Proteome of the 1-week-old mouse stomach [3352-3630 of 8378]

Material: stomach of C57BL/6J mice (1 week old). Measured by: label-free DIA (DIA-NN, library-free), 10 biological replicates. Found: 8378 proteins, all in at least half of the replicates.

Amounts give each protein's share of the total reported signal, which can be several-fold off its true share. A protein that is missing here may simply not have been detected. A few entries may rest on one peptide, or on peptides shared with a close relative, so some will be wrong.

Npm3 (Nucleoplasmin-3) [Q9CPP0]: 21 ppm; Tspan9 (Tetraspanin-9) [Q8BJU2]: 21 ppm; Nradd (Death domain-containing membrane protein NRADD) [Q8CJ26]: 21 ppm; Mrpl4 (Large ribosomal subunit protein uL4m) [Q9DCU6]: 21 ppm; Dguok (Deoxyguanosine kinase, mitochondrial) [Q9QX60]: 21 ppm; Fkbp5 (Peptidyl-prolyl cis-trans isomerase FKBP5) [Q64378]: 21 ppm; Lonp2 (Lon protease homolog 2, peroxisomal) [Q9DBN5]: 21 ppm; Tcn2 (Transcobalamin-2) [O88968]: 21 ppm; Exosc9 (Exosome complex component RRP45) [Q9JHI7]: 21 ppm; Tax1bp3 (Tax1-binding protein 3) [Q9DBG9]: 21 ppm; Exosc8 (Exosome complex component RRP43) [Q9D753]: 21 ppm; Teddm3 (Transmembrane epididymal family member 3) [Q9CQH1]: 21 ppm; Romo1 (Reactive oxygen species modulator 1) [P60603]: 21 ppm; Emc3 (ER membrane protein complex subunit 3) [Q99KI3]: 21 ppm; Grk2 (Beta-adrenergic receptor kinase 1) [Q99MK8]: 21 ppm; Pdzd11 (PDZ domain-containing protein 11) [Q9CZG9]: 21 ppm; Tmlhe (Trimethyllysine dioxygenase, mitochondrial) [Q91ZE0]: 21 ppm; Pin1rt1 (Peptidyl-prolyl cis-trans isomerase) [Q3ULQ2]: 21 ppm; Rnf7 (RING-box protein 2) [Q9WTZ1]: 21 ppm.
Carmil1 (F-actin-uncapping protein LRRC16A) [Q6EDY6]: 21 ppm; Egfr (Epidermal growth factor receptor) [Q01279]: 21 ppm; Prpf38b (Pre-mRNA-splicing factor 38B) [Q80SY5]: 21 ppm; Ndufaf2 (NADH dehydrogenase [ubiquinone] 1 alpha subcomplex assembly factor 2) [Q59J78]: 21 ppm; Erc1 (ELKS/Rab6-interacting/CAST family member 1) [Q99MI1]: 21 ppm; Syap1 (Synapse-associated protein 1) [Q9D5V6]: 21 ppm; Fbxo22 (F-box only protein 22) [Q78JE5]: 21 ppm; Aldh16a1 (Aldehyde dehydrogenase family 16 member A1) [Q571I9]: 21 ppm; Rps6ka1 (Ribosomal protein S6 kinase alpha-1) [P18653]: 21 ppm; Ppp6r1 (Serine/threonine-protein phosphatase 6 regulatory subunit 1) [Q7TSI3]: 21 ppm; Prom2 (Prominin-2) [Q3UUY6]: 21 ppm; Nr3c1 (Glucocorticoid receptor) [P06537]: 21 ppm; Serpini2 (Serpin I2) [Q9JK88]: 21 ppm, seen in 6 of 10; Cfh (Complement factor H) [P06909]: 21 ppm; Msh2 (DNA mismatch repair protein Msh2) [P43247]: 21 ppm; Shtn1 (Shootin-1) [Q8K2Q9]: 21 ppm; Rnmt (mRNA cap guanine-N(7) methyltransferase) [Q9D0L8]: 21 ppm; Ntmt1 (N-terminal Xaa-Pro-Lys N-methyltransferase 1) [Q8R2U4]: 21 ppm; Trip10 (Cdc42-interacting protein 4) [Q8CJ53]: 21 ppm.
Sptlc1 (Serine palmitoyltransferase 1) [O35704]: 21 ppm; Nudt14 (Uridine diphosphate glucose pyrophosphatase NUDT14) [Q9D142]: 21 ppm; Ptpn9 (Tyrosine-protein phosphatase non-receptor type 9) [O35239]: 21 ppm; Xpo5 (Exportin-5) [Q924C1]: 21 ppm; Txnip (Thioredoxin-interacting protein) [Q8BG60]: 21 ppm; Rfc5 (Replication factor C subunit 5) [Q9D0F6]: 21 ppm; Nup58 (Nucleoporin p58/p45) [Q8R332]: 21 ppm; Ahctf1 (Protein ELYS) [Q8CJF7]: 21 ppm; Fam98a (Protein FAM98A) [Q3TJZ6]: 21 ppm; Tiam1 (Rho guanine nucleotide exchange factor TIAM1) [Q60610]: 21 ppm; Rgs10 (Regulator of G-protein signaling 10) [Q9CQE5]: 21 ppm; Sil1 (Nucleotide exchange factor SIL1) [Q9EPK6]: 21 ppm; Dpp9 (Dipeptidyl peptidase 9) [Q8BVG4]: 21 ppm; Anapc4 (Anaphase-promoting complex subunit 4) [Q91W96]: 21 ppm; Pcyt2 (Ethanolamine-phosphate cytidylyltransferase) [Q922E4]: 21 ppm; Casp8 (Caspase-8) [O89110]: 21 ppm; Ube4b (Ubiquitin conjugation factor E4 B) [Q9ES00]: 21 ppm; Ugt1a6b (UDP-glucuronosyltransferase) [K9J7B2]: 21 ppm, seen in 7 of 10; Mapk9 (Mitogen-activated protein kinase 9) [Q9WTU6]: 21 ppm.
Phc2 (Polyhomeotic-like protein 2) [Q9QWH1]: 21 ppm; Lemd2 (LEM domain-containing protein 2) [Q6DVA0]: 21 ppm; Phlda3 (Pleckstrin homology-like domain family A member 3) [Q9WV95]: 21 ppm; Sdr39u1 (Epimerase family protein SDR39U1) [Q5M8N4]: 21 ppm; Smarcd2 (SWI/SNF-related matrix-associated actin-dependent regulator of chromatin subfamily D member 2) [Q99JR8]: 21 ppm; Gnpda2 (Glucosamine-6-phosphate deaminase 2) [Q9CRC9]: 21 ppm; Pnpt1 (Polyribonucleotide nucleotidyltransferase 1, mitochondrial) [Q8K1R3]: 21 ppm; Eif2b3 (Eukaryotic translation initiation factor 2B, subunit 3) [B1AUN2]: 21 ppm; Stx5 (Syntaxin-5) [Q8K1E0]: 21 ppm; Mrpl28 (Large ribosomal subunit protein bL28m) [Q9D1B9]: 21 ppm; Keap1 (Kelch-like ECH-associated protein 1) [Q9Z2X8]: 21 ppm; Reck (Reversion-inducing cysteine-rich protein with Kazal motifs) [Q9Z0J1]: 21 ppm; Mrpl53 (Large ribosomal subunit protein mL53) [Q9D1H8]: 21 ppm; Akap8 (A-kinase anchor protein 8) [Q9DBR0]: 21 ppm; Ptpn6 (Tyrosine-protein phosphatase non-receptor type 6) [P29351]: 21 ppm; Hipk4 (Homeodomain-interacting protein kinase 4) [Q3V016]: 21 ppm, seen in 8 of 10; Cstf2t (Cleavage stimulation factor subunit 2 tau variant) [Q8C7E9]: 21 ppm; Aamdc (Mth938 domain-containing protein) [Q8R0P4]: 21 ppm; Endou (Uridylate-specific endoribonuclease) [Q3V188]: 21 ppm.
Arih1 (E3 ubiquitin-protein ligase ARIH1) [Q9Z1K5]: 21 ppm; Numbl (Numb-like protein) [O08919]: 21 ppm; Rigi (Antiviral innate immune response receptor RIG-I) [Q6Q899]: 21 ppm; Fam98c (Family with sequence similarity 98, member C) [E9PYD1]: 21 ppm; Dnajc9 (DnaJ homolog subfamily C member 9) [Q91WN1]: 21 ppm; Ppp1r18 (Phostensin) [Q8BQ30]: 21 ppm; Stag1 (Cohesin subunit SA-1) [Q9D3E6]: 21 ppm; Cdk6 (Cyclin-dependent kinase 6) [Q64261]: 21 ppm; C2cd3 (C2 domain-containing protein 3) [Q52KB6]: 21 ppm, seen in 8 of 10; Gatm (Glycine amidinotransferase, mitochondrial) [Q9D964]: 21 ppm; Abhd11 (sn-1-specific diacylglycerol lipase ABHD11) [Q8K4F5]: 21 ppm; Babam1 (BRISC and BRCA1-A complex member 1) [Q3UI43]: 21 ppm; Fip1l1 (Pre-mRNA 3'-end-processing factor FIP1) [Q9D824]: 21 ppm; P3h3 (Prolyl 3-hydroxylase 3) [Q8CG70]: 21 ppm; Cdk4 (Cyclin-dependent kinase 4) [P30285]: 21 ppm; Acyp2 (Acylphosphatase-2) [P56375]: 21 ppm; Irgq (Immunity-related GTPase family Q protein) [Q8VIM9]: 21 ppm; Fam193b (Protein FAM193B) [Q3U2K0]: 21 ppm, seen in 6 of 10; Dhx30 (ATP-dependent RNA helicase DHX30) [Q99PU8]: 21 ppm.
Nme3 (Nucleoside diphosphate kinase 3) [Q9WV85]: 21 ppm; Slc1a5 (Neutral amino acid transporter B(0)) [P51912]: 21 ppm; Klk8 (Kallikrein-8) [Q61955]: 21 ppm; Rfc4 (Replication factor C subunit 4) [Q99J62]: 21 ppm; Snx4 (Sorting nexin-4) [Q91YJ2]: 21 ppm; Cfb (Complement factor B) [P04186]: 20 ppm; Stard5 (StAR-related lipid transfer protein 5) [Q9EPQ7]: 20 ppm; Vps16 (Vacuolar protein sorting-associated protein 16 homolog) [Q920Q4]: 20 ppm; Seh1l (Nucleoporin SEH1) [Q8R2U0]: 20 ppm; Gtf2a1 (Transcription initiation factor IIA subunit 1) [Q99PM3]: 20 ppm; Igkv6-15 (Immunoglobulin kappa variable 6-15) [A0A140T8M5]: 20 ppm; Elovl7 (Very long chain fatty acid elongase 7) [Q9D2Y9]: 20 ppm; Fuom (Fucose mutarotase) [Q8R2K1]: 20 ppm; Cybrd1 (Plasma membrane ascorbate-dependent reductase CYBRD1) [Q925G2]: 20 ppm; Gys1 (Glycogen [starch] synthase, muscle) [Q9Z1E4]: 20 ppm; Vps45 (Vacuolar protein sorting-associated protein 45) [P97390]: 20 ppm; Hmbs (Porphobilinogen deaminase) [P22907]: 20 ppm; Igkv1-110 (Immunoglobulin kappa variable 1-99) [A0A0B4J1I0]: 20 ppm; Nat10 (RNA cytidine acetyltransferase) [Q8K224]: 20 ppm.
Osbpl11 (Oxysterol-binding protein-related protein 11) [Q8CI95]: 20 ppm; Stx8 (Syntaxin-8) [O88983]: 20 ppm; Pcp4l1 (Purkinje cell protein 4-like protein 1) [Q6W8Q3]: 20 ppm; Commd6 (COMM domain-containing protein 6) [Q3V4B5]: 20 ppm; Mrps15 (Small ribosomal subunit protein uS15m) [Q9DC71]: 20 ppm; Tpk1 (Thiamine pyrophosphokinase 1) [Q9R0M5]: 20 ppm; Rab34 (Ras-related protein Rab-34) [Q64008]: 20 ppm; Ppat (Amidophosphoribosyltransferase) [Q8CIH9]: 20 ppm; Dnajb6 (DnaJ homolog subfamily B member 6) [O54946]: 20 ppm; Hmgn2 (Non-histone chromosomal protein HMG-17) [P09602]: 20 ppm, seen in 6 of 10; C1qtnf3 (Complement C1q tumor necrosis factor-related protein 3) [Q9ES30]: 20 ppm, seen in 9 of 10; Pdk1 ([Pyruvate dehydrogenase (acetyl-transferring)] kinase isozyme 1, mitochondrial) [Q8BFP9]: 20 ppm; Nek9 (Serine/threonine-protein kinase Nek9) [Q8K1R7]: 20 ppm; Umod (Uromodulin) [Q91X17]: 20 ppm, seen in 5 of 10; RtcA (RNA 3'-terminal phosphate cyclase) [Q9D7H3]: 20 ppm; Scamp3 (Secretory carrier-associated membrane protein 3) [O35609]: 20 ppm; Selenot (Thioredoxin reductase-like selenoprotein T) [P62342]: 20 ppm; Yy1 (Transcriptional repressor protein YY1) [Q00899]: 20 ppm; Tor1aip2 (Torsin-1A-interacting protein 2) [Q8BYU6]: 20 ppm.
Cnot3 (CCR4-NOT transcription complex subunit 3) [Q8K0V4]: 20 ppm; S100a9 (Protein S100-A9) [P31725]: 20 ppm; Myo1a (Unconventional myosin-Ia) [O88329]: 20 ppm; Rnf2 (E3 ubiquitin-protein ligase RING2) [Q9CQJ4]: 20 ppm; Eif4g3 (Eukaryotic translation initiation factor 4 gamma 3) [Q80XI3]: 20 ppm; Gatd1 (Glutamine amidotransferase-like class 1 domain-containing protein 1) [Q8BFQ8]: 20 ppm; Flg2 (Filaggrin-2) [Q2VIS4]: 20 ppm; Cog5 (Conserved oligomeric Golgi complex subunit 5) [Q8C0L8]: 20 ppm; Nipbl (Nipped-B-like protein) [Q6KCD5]: 20 ppm; Hexim1 (Protein HEXIM1) [Q8R409]: 20 ppm; Emc10 (ER membrane protein complex subunit 10) [Q3TAS6]: 20 ppm; Sh3bgrl2 (SH3 domain-binding glutamic acid-rich-like protein 2) [Q8BG73]: 20 ppm; Ilkap (Integrin-linked kinase-associated serine/threonine phosphatase 2C) [Q8R0F6]: 20 ppm; Irf2bpl (Probable E3 ubiquitin-protein ligase IRF2BPL) [Q8K3X4]: 20 ppm; Ppp4c (Serine/threonine-protein phosphatase 4 catalytic subunit) [P97470]: 20 ppm; Acsl6 (Long-chain-fatty-acid--CoA ligase 6) [Q91WC3]: 20 ppm; Alg11 (GDP-Man:Man(3)GlcNAc(2)-PP-Dol alpha-1,2-mannosyltransferase) [Q3TZM9]: 20 ppm; Ptpn1 (Tyrosine-protein phosphatase non-receptor type 1) [P35821]: 20 ppm; Apoc1 (Apolipoprotein C-I) [P34928]: 20 ppm.
Atl2 (Atlastin-2) [Q6PA06]: 20 ppm; Taok3 (Serine/threonine-protein kinase TAO3) [Q8BYC6]: 20 ppm; Rab3a (Ras-related protein Rab-3A) [P63011]: 20 ppm; H2-Q10 (H-2 class I histocompatibility antigen, Q10 alpha chain) [P01898]: 20 ppm; Mansc4 (MANSC domain-containing protein 4) [Q3UU94]: 20 ppm; Col16a1 (Collagen alpha-1(XVI) chain) [Q8BLX7]: 20 ppm; Dnajc22 (DnaJ homolog subfamily C member 22) [Q8CHS2]: 20 ppm, seen in 5 of 10; Dlgap4 (Disks large-associated protein 4) [B1AZP2]: 20 ppm; Chga (Chromogranin-A) [P26339]: 20 ppm; Gipc1 (PDZ domain-containing protein GIPC1) [Q9Z0G0]: 20 ppm; Map3k12 (Mitogen-activated protein kinase kinase kinase 12) [Q60700]: 20 ppm; Prdm11 (PR domain-containing protein 11) [A2AGX3]: 20 ppm; Hpgd (15-hydroxyprostaglandin dehydrogenase [NAD(+)]) [Q8VCC1]: 20 ppm; Thnsl2 (Threonine synthase-like 2) [Q80W22]: 20 ppm; Cfap20 (Cilia- and flagella-associated protein 20) [Q8BTU1]: 20 ppm; Meis2 (Homeobox protein Meis2) [P97367]: 20 ppm; Cdc42ep1 (Cdc42 effector protein 1) [Q91W92]: 20 ppm; Ubxn7 (UBX domain-containing protein 7) [Q6P5G6]: 20 ppm; Tspan6 (Tetraspanin-6) [O70401]: 20 ppm.
Tmtc3 (Protein O-mannosyl-transferase TMTC3) [Q8BRH0]: 20 ppm; Galns (N-acetylgalactosamine-6-sulfatase) [Q571E4]: 20 ppm; Golim4 (Golgi integral membrane protein 4) [Q8BXA1]: 20 ppm; Cep295 (Centrosomal protein of 295 kDa) [Q8BQ48]: 20 ppm, seen in 5 of 10; Mrpl22 (Large ribosomal subunit protein uL22m) [Q8BU88]: 20 ppm; Usp47 (Ubiquitin carboxyl-terminal hydrolase 47) [Q8BY87]: 20 ppm; Agpat2 (1-acyl-sn-glycerol-3-phosphate acyltransferase beta) [Q8K3K7]: 20 ppm; Cryzl1 (Quinone oxidoreductase-like protein 1) [Q921W4]: 20 ppm; Gap43 (Neuromodulin) [P06837]: 20 ppm; Mospd2 (Motile sperm domain-containing protein 2) [Q9CWP6]: 20 ppm; Prkaca (cAMP-dependent protein kinase catalytic subunit alpha) [P05132]: 20 ppm; Znf185 (Zinc finger protein 185) [Q62394]: 20 ppm; Golgb1 (Golgi autoantigen, golgin subfamily b, macrogolgin 1) [E9PVZ8]: 20 ppm; Dhrs7b (Dehydrogenase/reductase SDR family member 7B) [Q99J47]: 20 ppm; Rab9a (Ras-related protein Rab-9A) [Q9R0M6]: 20 ppm; Cyth1 (Cytohesin-1) [Q9QX11]: 20 ppm; Fcho2 (F-BAR domain only protein 2) [Q3UQN2]: 20 ppm; Rep15 (Rab15 effector protein) [Q9D7T1]: 20 ppm; Dap3 (Small ribosomal subunit protein mS29) [Q9ER88]: 20 ppm.
Nup188 (Nucleoporin NUP188) [Q6ZQH8]: 20 ppm; Ibtk (Inhibitor of Bruton tyrosine kinase) [Q6ZPR6]: 20 ppm; Mfn1 (Mitofusin-1) [Q811U4]: 20 ppm; Capn6 (Calpain-6) [O35646]: 20 ppm; Far1 (Fatty acyl-CoA reductase 1) [Q922J9]: 20 ppm; Mrpl3 (Large ribosomal subunit protein uL3m) [Q99N95]: 20 ppm; Eif2b4 (Translation initiation factor eIF2B subunit delta) [Q61749]: 20 ppm; Pnkp (Bifunctional polynucleotide phosphatase/kinase) [Q9JLV6]: 20 ppm; Phf12 (PHD finger protein 12) [Q5SPL2]: 20 ppm, seen in 8 of 10; Ccdc90b (Coiled-coil domain-containing protein 90B, mitochondrial) [Q8C3X2]: 20 ppm; Epcam (Epithelial cell adhesion molecule) [Q99JW5]: 20 ppm; Mrps7 (Small ribosomal subunit protein uS7m) [Q80X85]: 20 ppm; Araf (Serine/threonine-protein kinase A-Raf) [P04627]: 20 ppm; Iws1 (Protein IWS1 homolog) [Q8C1D8]: 20 ppm; Amt (Aminomethyltransferase, mitochondrial) [Q8CFA2]: 20 ppm; Lig1 (DNA ligase 1) [P37913]: 20 ppm; Swi5 (DNA repair protein SWI5 homolog) [Q8K3D3]: 20 ppm; Dpep1 (Dipeptidase 1) [P31428]: 20 ppm; Mrpl41 (Large ribosomal subunit protein mL41) [Q9CQN7]: 20 ppm.
Plch1 (1-phosphatidylinositol 4,5-bisphosphate phosphodiesterase eta-1) [Q4KWH5]: 20 ppm, seen in 6 of 10; Abat (4-aminobutyrate aminotransferase, mitochondrial) [P61922]: 20 ppm; Ly6c1 (Lymphocyte antigen 6C1) [P0CW02]: 20 ppm; Ube3c (Ubiquitin-protein ligase E3C) [Q80U95]: 20 ppm; Efl1 (Elongation factor-like GTPase 1) [Q8C0D5]: 20 ppm; Dhodh (Dihydroorotate dehydrogenase (quinone), mitochondrial) [O35435]: 20 ppm; Dnajc2 (DnaJ homolog subfamily C member 2) [P54103]: 20 ppm; Dapk3 (Death-associated protein kinase 3) [O54784]: 20 ppm; Pter (N-acetyltaurine hydrolase) [Q60866]: 20 ppm; Iscu (Iron-sulfur cluster assembly enzyme ISCU) [Q9D7P6]: 20 ppm; Gja1 (Gap junction alpha-1 protein) [P23242]: 20 ppm; Pes1 (Pescadillo homolog) [Q9EQ61]: 19 ppm; Isg15 (Ubiquitin-like protein ISG15) [Q64339]: 19 ppm; Tmem63b (Mechanosensitive cation channel TMEM63B) [Q3TWI9]: 19 ppm; Jam3 (Junctional adhesion molecule C) [Q9D8B7]: 19 ppm; Man1a1 (Mannosyl-oligosaccharide 1,2-alpha-mannosidase IA) [P45700]: 19 ppm; Slc35b2 (Adenosine 3'-phospho 5'-phosphosulfate transporter 1) [Q91ZN5]: 19 ppm; Galnt12 (Polypeptide N-acetylgalactosaminyltransferase 12) [Q8BGT9]: 19 ppm; Slc9a1 (Sodium/hydrogen exchanger 1) [Q61165]: 19 ppm.
Cc2d1b (Coiled-coil and C2 domain-containing protein 1B) [Q8BRN9]: 19 ppm; Trmt2a (tRNA (uracil-5-)-methyltransferase homolog A) [Q8BNV1]: 19 ppm; Mrpl18 (Large ribosomal subunit protein uL18m) [Q9CQL5]: 19 ppm; Mrps23 (Small ribosomal subunit protein mS23) [Q8VE22]: 19 ppm; Htra2 (Serine protease HTRA2, mitochondrial) [Q9JIY5]: 19 ppm; Cox20 (Cytochrome c oxidase assembly protein COX20, mitochondrial) [Q9D7J4]: 19 ppm; Skic2 (Superkiller complex protein 2) [Q6NZR5]: 19 ppm; Dpf2 (Zinc finger protein ubi-d4) [Q61103]: 19 ppm; Trappc1 (Trafficking protein particle complex subunit 1) [Q5NCF2]: 19 ppm; Timm23 (Mitochondrial import inner membrane translocase subunit Tim23) [Q9WTQ8]: 19 ppm; Dsg3 (Desmoglein-3) [O35902]: 19 ppm; Phox2b (Paired mesoderm homeobox protein 2B) [O35690]: 19 ppm; Exosc7 (Exosome complex exonuclease RRP42) [Q9D0M0]: 19 ppm; Nfic (Nuclear factor 1 C-type) [P70255]: 19 ppm; Armc10 (Armadillo repeat-containing protein 10) [Q9D0L7]: 19 ppm; Bri3bp (BRI3-binding protein) [Q8BXV2]: 19 ppm; Rae1 (mRNA export factor) [Q8C570]: 19 ppm; Rab32 (Ras-related protein Rab-32) [Q9CZE3]: 19 ppm; Syt1 (Synaptotagmin-1) [P46096]: 19 ppm.
Slc9a6 (Sodium/hydrogen exchanger 6) [A1L3P4]: 19 ppm; Ppie (Peptidyl-prolyl cis-trans isomerase E) [Q9QZH3]: 19 ppm; Kdelr3 (ER lumen protein-retaining receptor 3) [Q8R1L4]: 19 ppm, seen in 9 of 10; Pggt1b (Geranylgeranyl transferase type-1 subunit beta) [Q8BUY9]: 19 ppm; Pisd (Phosphatidylserine decarboxylase proenzyme, mitochondrial) [Q8BSF4]: 19 ppm; Itm2b (Integral membrane protein 2B) [O89051]: 19 ppm; Tceal5 (Transcription elongation factor A protein-like 5) [Q8CCT4]: 19 ppm; Plekha5 (Pleckstrin homology domain-containing, family A member 5) [E9Q6H8]: 19 ppm; Alpi (Alkaline phosphatase) [F8VPQ6]: 19 ppm, seen in 5 of 10; Sun1 (SUN domain-containing protein 1) [Q9D666]: 19 ppm; Nrf1 (Nuclear respiratory factor 1) [Q9WU00]: 19 ppm; Fahd1 (Oxaloacetate tautomerase FAHD1, mitochondrial) [Q8R0F8]: 19 ppm; Luc7l (Putative RNA-binding protein Luc7-like 1) [Q9CYI4]: 19 ppm; Folr1 (Folate receptor alpha) [P35846]: 19 ppm; Pex14 (Peroxisomal membrane protein PEX14) [Q9R0A0]: 19 ppm; Bccip (BRCA2 and CDKN1A-interacting protein) [Q9CWI3]: 19 ppm; L3hypdh (Trans-L-3-hydroxyproline dehydratase) [Q9CXA2]: 19 ppm; Golga5 (Golgin subfamily A member 5) [Q9QYE6]: 19 ppm; Enpp3 (Ectonucleotide pyrophosphatase/phosphodiesterase family member 3) [Q6DYE8]: 19 ppm.
Ubqln4 (Ubiquilin-4) [Q99NB8]: 19 ppm; Pard3 (Partitioning defective 3 homolog) [Q99NH2]: 19 ppm; Ube2g2 (Ubiquitin-conjugating enzyme E2 G2) [P60605]: 19 ppm; Agtr2 (Type-2 angiotensin II receptor) [P35374]: 19 ppm; Acad10 (Acyl-CoA dehydrogenase family member 10) [Q8K370]: 19 ppm; Itsn1 (Intersectin-1) [Q9Z0R4]: 19 ppm; Tspan13 (Tetraspanin-13) [Q9D8C2]: 19 ppm; Map2 (Microtubule-associated protein 2) [P20357]: 19 ppm; Rbm22 (Pre-mRNA-splicing factor RBM22) [Q8BHS3]: 19 ppm; Clns1a (Methylosome subunit pICln) [Q61189]: 19 ppm; Ppp4r1 (Serine/threonine-protein phosphatase 4 regulatory subunit 1) [Q8K2V1]: 19 ppm; Nup133 (Nuclear pore complex protein Nup133) [Q8R0G9]: 19 ppm; Nop2 (28S rRNA (cytosine-C(5))-methyltransferase) [Q922K7]: 19 ppm.